## Mus musculus Scd4 (Stearoyl-CoA desaturase 4) [Q6T707]

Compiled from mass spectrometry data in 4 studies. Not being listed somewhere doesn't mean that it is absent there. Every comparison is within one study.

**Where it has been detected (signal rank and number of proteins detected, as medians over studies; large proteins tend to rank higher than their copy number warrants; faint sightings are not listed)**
• γδT17 cells [rank 2700 of 6100 (1 study)]
• MutuDC cells [rank 3300 of 5200 (1 study)]

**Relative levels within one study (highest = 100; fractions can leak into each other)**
• fractions of neural stem cells: whole 100, nucleus 65, cytosol 15

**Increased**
• anti-IgM + anti-CD40 + IL-4 (40 h) vs naive, in B cells purified from lymph nodes of adult C57BL/6 mice: quantified only in IgM + CD40 + IL-4 (n=3)

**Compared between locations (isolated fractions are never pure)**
• nucleus vs cytosol, in mouse neural stem cells: 4.3x higher (n=4)